SBH1 (Protein transport protein SBH1) in Saccharomyces cerevisiae

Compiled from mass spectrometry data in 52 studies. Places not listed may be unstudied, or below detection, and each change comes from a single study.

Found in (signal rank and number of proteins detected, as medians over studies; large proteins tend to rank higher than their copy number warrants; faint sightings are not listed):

cultured cells — rank 1400 of 3600 (43 studies, middle half 1100 to 1800)

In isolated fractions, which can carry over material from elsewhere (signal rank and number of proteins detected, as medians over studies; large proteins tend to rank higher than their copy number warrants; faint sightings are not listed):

cultured cells, ER membranes, Rtn1 immunoisolation — rank 150 of 1600 (1 study)
cultured cells, ER membranes, Elo3 immunoisolation — rank 230 of 2100 (1 study)
cultured cells, 6,000 g pellet — rank 320 of 4000 (1 study)
cultured cells, 3,000 g pellet — rank 450 of 3900 (1 study)
cultured cells, carbonate-washed membranes — rank 400 of 2900 (1 study)
cultured cells, 12,000 g pellet — rank 450 of 3600 (1 study)
cultured cells, 1,000 g pellet — rank 490 of 3900 (1 study)
cultured cells, nucleus — rank 480 of 3300 (1 study)
cultured cells, chromatin — rank 580 of 4000 (1 study)
cultured cells, mitochondria — rank 680 of 4100 (1 study)
cultured cells, vacuolar membrane — rank 670 of 2600 (1 study)
cultured cells, vacuoles — rank 600 of 2000 (1 study)

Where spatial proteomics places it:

endoplasmic reticulum — yeast cells

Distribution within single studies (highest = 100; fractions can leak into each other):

fractions of cultured cells: ER membranes, Rtn1 immunoisolation 100, carbonate-washed membranes 29, crude membranes 7, whole 4
fractions of cultured cells: 100 kDa filter retentate 100, 50 kDa filter retentate 32
fractions of cultured cells: 6,000 g pellet 100, 3,000 g pellet 86, 1,000 g pellet 73, 12,000 g pellet 50, down to 78,000 g pellet 2

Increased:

nitrogen limitation (C/N 50) vs carbon limitation, in Saccharomyces cerevisiae chemostat cultures at dilution rate 0.2 per hour: 3.1× (n=2)
nitrogen limitation (C/N 115) vs carbon limitation, in Saccharomyces cerevisiae chemostat cultures at dilution rate 0.2 per hour: 2.5× (n=2)
tryptophan-lacking vs tryptophan-containing medium, both in hydroxyurea, in ymr1∆ inp53∆ mutant Saccharomyces cerevisiae cells: 2.7× (n=3)
2 ug/ml tunicamycin (3 h) vs untreated, in whole-cell homogenate of Saccharomyces cerevisiae (strain SSY122) cells grown in SCD medium: 1.9× (n=3)

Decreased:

NatA knockout vs wild type, both grown on glycerol, in BY4741 yeast cells: 2× (n=3)
Zeocin vs untreated, in wild-type cells, in chromatin fraction of alpha-factor G1-arrested Saccharomyces cerevisiae cells: 1.6× (n=3)
desiccated and rehydrated soluble fraction vs total lysate, in clarified lysate of Saccharomyces cerevisiae BY4742 cells from log-phase culture: 3.2× (n=3)

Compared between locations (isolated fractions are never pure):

Elo3-isolated ER membranes vs whole cell lysate, in Saccharomyces cerevisiae cells expressing Elo3 bait grown in SCD complete medium: 40× higher (n=3)
Rtn1-isolated ER membranes vs whole cell lysate, in Saccharomyces cerevisiae cells expressing Rtn1 bait grown in SCD complete medium: 32× higher (n=3)

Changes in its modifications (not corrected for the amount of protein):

S2 phosphorylation (P52870): nitrogen starvation vs exponential growth, wild type, in Saccharomyces cerevisiae wild-type cells grown in synthetic dextrose complete medium: 1.5× higher (n=6)
S38 phosphorylation (P52870): rapamycin for 1 h vs untreated, in npr1 deletion cells, in Saccharomyces cerevisiae cells grown in synthetic dextrose complete medium: 1.6× lower (n=3)